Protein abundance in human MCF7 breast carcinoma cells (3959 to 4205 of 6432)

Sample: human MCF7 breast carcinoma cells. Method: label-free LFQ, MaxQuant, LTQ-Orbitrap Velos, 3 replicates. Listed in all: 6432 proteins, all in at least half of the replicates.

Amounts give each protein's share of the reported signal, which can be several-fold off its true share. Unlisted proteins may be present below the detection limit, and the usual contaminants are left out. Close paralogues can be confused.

| rank | symbol | abundance (ppm) | seen in |
| --- | --- | --- | --- |
| 3959 | CUL7 | 26 | 3/3 |
| 3960 | NLRX1 | 26 | 3/3 |
| 3961 | YY1 | 26 | 3/3 |
| 3962 | ADSS1 | 26 | 3/3 |
| 3963 | SLC25A20 | 26 | 3/3 |
| 3964 | PPP6R2 | 26 | 3/3 |
| 3965 | YTHDF1 | 26 | 3/3 |
| 3966 | DUS3L | 26 | 3/3 |
| 3967 | SLC30A7 | 26 | 3/3 |
| 3968 | SLC25A10 | 26 | 3/3 |
| 3969 | KIF13B | 26 | 3/3 |
| 3970 | HMGN1 | 26 | 3/3 |
| 3971 | NUDT16 | 26 | 3/3 |
| 3972 | NT5C | 26 | 3/3 |
| 3973 | FAM20B | 26 | 3/3 |
| 3974 | UBR1 | 26 | 3/3 |
| 3975 | ALG6 | 26 | 3/3 |
| 3976 | MRRF | 26 | 3/3 |
| 3977 | REXO2 | 26 | 3/3 |
| 3978 | EMC9 | 26 | 3/3 |
| 3979 | RXRB | 26 | 3/3 |
| 3980 | CDCA8 | 26 | 3/3 |
| 3981 | SSU72 | 26 | 3/3 |
| 3982 | NDUFB11 | 26 | 3/3 |
| 3983 | URI1 | 26 | 3/3 |
| 3984 | OSBPL1A | 26 | 3/3 |
| 3985 | TMCO1 | 26 | 2/3 |
| 3986 | SCAI | 26 | 3/3 |
| 3987 | NCOR2 | 26 | 3/3 |
| 3988 | SLC1A4 | 26 | 3/3 |
| 3989 | NUDT3 | 26 | 3/3 |
| 3990 | HPS6 | 26 | 3/3 |
| 3991 | CFAP20 | 26 | 3/3 |
| 3992 | WBP4 | 26 | 3/3 |
| 3993 | MTIF2 | 26 | 3/3 |
| 3994 | TRIOBP | 26 | 3/3 |
| 3995 | MOSPD2 | 25 | 3/3 |
| 3996 | LYSMD2 | 25 | 3/3 |
| 3997 | MED24 | 25 | 3/3 |
| 3998 | NAXD | 25 | 3/3 |
| 3999 | C1orf50 | 25 | 3/3 |
| 4000 | YTHDC1 | 25 | 3/3 |
| 4001 | SHPRH | 25 | 2/3 |
| 4002 | HINT3 | 25 | 3/3 |
| 4003 | SFXN4 | 25 | 3/3 |
| 4004 | TRABD | 25 | 3/3 |
| 4005 | NCS1 | 25 | 3/3 |
| 4006 | CENPV | 25 | 3/3 |
| 4007 | ZBTB21 | 25 | 3/3 |
| 4008 | ARFGEF1 | 25 | 3/3 |
| 4009 | CC2D1B | 25 | 3/3 |
| 4010 | PDE12 | 25 | 3/3 |
| 4011 | CHMP2B | 25 | 2/3 |
| 4012 | PANK2 | 25 | 3/3 |
| 4013 | NDC80 | 25 | 3/3 |
| 4014 | CENPK | 25 | 3/3 |
| 4015 | LRRC8D | 25 | 3/3 |
| 4016 | OSBPL5 | 25 | 3/3 |
| 4017 | RALGAPB | 25 | 3/3 |
| 4018 | ZZEF1 | 25 | 3/3 |
| 4019 | IGF1R | 25 | 3/3 |
| 4020 | PEX11B | 25 | 3/3 |
| 4021 | RMND5A | 25 | 3/3 |
| 4022 | AP2S1 | 25 | 3/3 |
| 4023 | GPAA1 | 25 | 3/3 |
| 4024 | CNOT6 | 25 | 2/3 |
| 4025 | SMG7 | 25 | 3/3 |
| 4026 | MPC2 | 25 | 3/3 |
| 4027 | PML | 25 | 3/3 |
| 4028 | LYRM7 | 25 | 3/3 |
| 4029 | ZC3H14 | 25 | 3/3 |
| 4030 | DNAJA4 | 25 | 3/3 |
| 4031 | HLA-E | 25 | 3/3 |
| 4032 | DPH1 | 25 | 3/3 |
| 4033 | RAB23 | 25 | 3/3 |
| 4034 | SCPEP1 | 25 | 3/3 |
| 4035 | PRPS2 | 25 | 3/3 |
| 4036 | USP16 | 25 | 3/3 |
| 4037 | CHMP2A | 25 | 3/3 |
| 4038 | PLEKHF2 | 25 | 3/3 |
| 4039 | MADD | 25 | 3/3 |
| 4040 | PCNT | 25 | 3/3 |
| 4041 | MPV17L2 | 25 | 3/3 |
| 4042 | FRG1 | 25 | 3/3 |
| 4043 | RIPOR1 | 25 | 3/3 |
| 4044 | NDOR1 | 25 | 3/3 |
| 4045 | CNOT10 | 25 | 3/3 |
| 4046 | SLC25A21 | 25 | 3/3 |
| 4047 | TFAP4 | 25 | 3/3 |
| 4048 | HMMR | 24 | 3/3 |
| 4049 | PDLIM1 | 24 | 3/3 |
| 4050 | ARHGAP45 | 24 | 3/3 |
| 4051 | HECTD3 | 24 | 3/3 |
| 4052 | GMIP | 24 | 3/3 |
| 4053 | PLA2G15 | 24 | 3/3 |
| 4054 | PPP2R5A | 24 | 3/3 |
| 4055 | PROM2 | 24 | 3/3 |
| 4056 | KRAS | 24 | 3/3 |
| 4057 | B4DT66 | 24 | 2/3 |
| 4058 | CENPB | 24 | 3/3 |
| 4059 | ERF | 24 | 3/3 |
| 4060 | TP53I11 | 24 | 2/3 |
| 4061 | COPS7A | 24 | 3/3 |
| 4062 | SERINC1 | 24 | 3/3 |
| 4063 | CDC37L1 | 24 | 3/3 |
| 4064 | NDC1 | 24 | 3/3 |
| 4065 | PCNP | 24 | 3/3 |
| 4066 | PGGT1B | 24 | 3/3 |
| 4067 | SHC1 | 24 | 3/3 |
| 4068 | NOP10 | 24 | 2/3 |
| 4069 | CHD3 | 24 | 3/3 |
| 4070 | NR2F2 | 24 | 3/3 |
| 4071 | GDPGP1 | 24 | 3/3 |
| 4072 | CCNT1 | 24 | 3/3 |
| 4073 | MRPL23 | 24 | 3/3 |
| 4074 | ECD | 24 | 3/3 |
| 4075 | SYNGR2 | 24 | 3/3 |
| 4076 | ENPP1 | 24 | 3/3 |
| 4077 | PDSS1 | 24 | 3/3 |
| 4078 | NUBP1 | 24 | 3/3 |
| 4079 | SLC35F6 | 24 | 3/3 |
| 4080 | PSMD10 | 24 | 3/3 |
| 4081 | HS2ST1 | 24 | 3/3 |
| 4082 | VRK2 | 24 | 3/3 |
| 4083 | PI4K2A | 24 | 3/3 |
| 4084 | MAPK14 | 24 | 3/3 |
| 4085 | GATAD1 | 24 | 3/3 |
| 4086 | RNASEH2A | 24 | 3/3 |
| 4087 | PCCA | 24 | 3/3 |
| 4088 | RALGAPA1 | 24 | 3/3 |
| 4089 | DDX59 | 24 | 3/3 |
| 4090 | NME7 | 24 | 3/3 |
| 4091 | TMCC1 | 24 | 3/3 |
| 4092 | LLPH | 24 | 3/3 |
| 4093 | MISP | 24 | 3/3 |
| 4094 | RBFOX2 | 24 | 3/3 |
| 4095 | STX3 | 24 | 3/3 |
| 4096 | MAPRE2 | 24 | 3/3 |
| 4097 | FAM118A | 24 | 3/3 |
| 4098 | SPPL2A | 24 | 3/3 |
| 4099 | RSRC1 | 24 | 3/3 |
| 4100 | COQ8B | 24 | 3/3 |
| 4101 | RAB31 | 24 | 3/3 |
| 4102 | GTF2A1 | 24 | 3/3 |
| 4103 | TNRC6B | 24 | 3/3 |
| 4104 | INPP5K | 24 | 3/3 |
| 4105 | ZNF592 | 24 | 3/3 |
| 4106 | NEBL | 24 | 3/3 |
| 4107 | GTPBP1 | 24 | 3/3 |
| 4108 | FMR1 | 24 | 3/3 |
| 4109 | CCDC134 | 24 | 3/3 |
| 4110 | MT-ATP8 | 23 | 2/3 |
| 4111 | AUP1 | 23 | 3/3 |
| 4112 | NCOA7 | 23 | 3/3 |
| 4113 | TAF6L | 23 | 3/3 |
| 4114 | RRAGC | 23 | 3/3 |
| 4115 | EHMT2 | 23 | 3/3 |
| 4116 | MLLT1 | 23 | 3/3 |
| 4117 | RAP2C | 23 | 3/3 |
| 4118 | DPP9 | 23 | 3/3 |
| 4119 | SMARCA2 | 23 | 3/3 |
| 4120 | UNC119B | 23 | 3/3 |
| 4121 | ARB2A | 23 | 3/3 |
| 4122 | RRP15 | 23 | 3/3 |
| 4123 | ROMO1 | 23 | 3/3 |
| 4124 | SUZ12 | 23 | 3/3 |
| 4125 | ARMH3 | 23 | 3/3 |
| 4126 | KATNB1 | 23 | 3/3 |
| 4127 | MTX3 | 23 | 3/3 |
| 4128 | GINS3 | 23 | 3/3 |
| 4129 | NOCT | 23 | 3/3 |
| 4130 | NIPSNAP2 | 23 | 3/3 |
| 4131 | SMURF2 | 23 | 3/3 |
| 4132 | MRPL55 | 23 | 3/3 |
| 4133 | CELSR2 | 23 | 3/3 |
| 4134 | RRN3 | 23 | 3/3 |
| 4135 | MYD88 | 23 | 3/3 |
| 4136 | TOP3A | 23 | 3/3 |
| 4137 | TMEM201 | 23 | 3/3 |
| 4138 | CHMP1B | 23 | 3/3 |
| 4139 | MIS12 | 23 | 3/3 |
| 4140 | PLD3 | 23 | 3/3 |
| 4141 | RABEP2 | 23 | 3/3 |
| 4142 | MARVELD2 | 23 | 3/3 |
| 4143 | UBE2L6 | 23 | 3/3 |
| 4144 | DDA1 | 23 | 3/3 |
| 4145 | SMAP2 | 23 | 3/3 |
| 4146 | NSMAF | 23 | 3/3 |
| 4147 | BRF1 | 23 | 3/3 |
| 4148 | THYN1 | 23 | 3/3 |
| 4149 | CWF19L1 | 23 | 3/3 |
| 4150 | XRCC3 | 23 | 3/3 |
| 4151 | PLD1 | 23 | 2/3 |
| 4152 | KRI1 | 23 | 3/3 |
| 4153 | MACO1 | 23 | 2/3 |
| 4154 | FAHD2A/FAHD2B | 23 | 3/3 |
| 4155 | ASAP1 | 22 | 3/3 |
| 4156 | NDUFAF1 | 22 | 3/3 |
| 4157 | EPN3 | 22 | 3/3 |
| 4158 | GALK2 | 22 | 3/3 |
| 4159 | LZTFL1 | 22 | 3/3 |
| 4160 | STRN4 | 22 | 3/3 |
| 4161 | ZNF280C | 22 | 3/3 |
| 4162 | LYPLAL1 | 22 | 3/3 |
| 4163 | C8orf82 | 22 | 3/3 |
| 4164 | WDR70 | 22 | 3/3 |
| 4165 | CAAP1 | 22 | 3/3 |
| 4166 | DIABLO | 22 | 3/3 |
| 4167 | BRD3 | 22 | 3/3 |
| 4168 | ACTR10 | 22 | 3/3 |
| 4169 | HEATR5A | 22 | 3/3 |
| 4170 | GPN1 | 22 | 3/3 |
| 4171 | AKAP13 | 22 | 3/3 |
| 4172 | ACOT1 | 22 | 3/3 |
| 4173 | ATP13A3 | 22 | 3/3 |
| 4174 | GPAT4 | 22 | 3/3 |
| 4175 | CHMP5 | 22 | 3/3 |
| 4176 | ERBB2 | 22 | 3/3 |
| 4177 | MID1IP1 | 22 | 3/3 |
| 4178 | ALG3 | 22 | 3/3 |
| 4179 | DEGS1 | 22 | 3/3 |
| 4180 | GGA1 | 22 | 3/3 |
| 4181 | EPS8L1 | 22 | 3/3 |
| 4182 | IFITM3 | 22 | 3/3 |
| 4183 | CLCN7 | 22 | 3/3 |
| 4184 | C2CD5 | 22 | 3/3 |
| 4185 | CYB561 | 22 | 3/3 |
| 4186 | CLNS1A | 22 | 3/3 |
| 4187 | TRIM65 | 22 | 3/3 |
| 4188 | FUNDC2 | 22 | 3/3 |
| 4189 | POP7 | 22 | 3/3 |
| 4190 | AKAP11 | 22 | 3/3 |
| 4191 | SFXN3 | 22 | 3/3 |
| 4192 | PPP1R37 | 22 | 3/3 |
| 4193 | CRTC2 | 22 | 3/3 |
| 4194 | NMNAT1 | 22 | 3/3 |
| 4195 | GRK6 | 22 | 3/3 |
| 4196 | WWP2 | 22 | 3/3 |
| 4197 | IFRD1 | 22 | 3/3 |
| 4198 | GATAD2B | 22 | 3/3 |
| 4199 | MSI1 | 22 | 3/3 |
| 4200 | GNPDA2 | 22 | 3/3 |
| 4201 | GNE | 22 | 3/3 |
| 4202 | KAZN | 22 | 3/3 |
| 4203 | MLKL | 22 | 3/3 |
| 4204 | PSEN1 | 22 | 3/3 |
| 4205 | DVL2 | 22 | 3/3 |